== Zinc finger protein 436 (ZNF436), Homo sapiens [Q9C0F3] ==

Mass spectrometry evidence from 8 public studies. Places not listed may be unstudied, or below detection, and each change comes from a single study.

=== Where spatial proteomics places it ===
* nucleus	NCI-H1568 cells, NCI-H1975 cells, iNeurons

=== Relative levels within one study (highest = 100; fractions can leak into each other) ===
* SUP-B15 cells 100, RCH-ACV cells 77, COG-LL-319h cells 73, TMD5 cells 73, down to CCRF-SB cells 26

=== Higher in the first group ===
* MG132 vs DMSO in cysteine-free medium, in human HEK293T cells: 2.1× (n=4)
* CTCF degradation by IAA (24 h) vs untreated, in human SEM B-cell acute lymphoblastic leukemia cells carrying an auxin-inducible degron on CTCF: 1.4× (n=3)
* CTCF degradation by IAA (48 h) vs untreated, in human SEM B-cell acute lymphoblastic leukemia cells carrying an auxin-inducible degron on CTCF: 1.4× (n=3)

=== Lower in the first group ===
* iPSC 201B7 vs parental dermal fibroblasts, in human induced pluripotent stem cells 201B7 vs human dermal fibroblasts HDF1388 in culture: quantified only in Fibroblasts (n=3)

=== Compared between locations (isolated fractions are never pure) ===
* nucleus vs whole cell input, in human neural stem cells: 1.7× lower (n=4)
* nucleus vs cytosol, in human neural stem cells: 1.7× lower (n=4)

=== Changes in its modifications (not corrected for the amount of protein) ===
* K276 acetylation (Q9C0F3): HDAC3 knockout with catalytically inactive HDAC3 vs wild type, in human HAP1 cells: 1.9× higher (n=3)